TMT1A, Thiol methyltransferase 1A, Sus scrofa [A0A287A6C1]

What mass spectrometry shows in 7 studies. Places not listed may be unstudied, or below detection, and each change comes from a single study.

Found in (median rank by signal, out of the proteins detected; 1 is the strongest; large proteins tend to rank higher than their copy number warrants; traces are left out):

- pancreas: #1600 of 6000 (1 study)
- skeletal muscle: #1300 of 3000 (1 study)
- heart: #1400 of 2400 (1 study)
- granulosa cells: #2000 of 3100 (1 study)
- cerebral cortex: #2700 of 4600 (1 study)
- anterior pituitary cells: #3400 of 6400 (1 study)

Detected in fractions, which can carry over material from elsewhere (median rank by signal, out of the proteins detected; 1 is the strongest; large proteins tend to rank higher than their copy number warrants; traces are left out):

- gastric parietal cells, stimulation-associated vesicles: #660 of 2400 (1 study)
- gastric parietal cells, tubulovesicles: #720 of 2400 (1 study)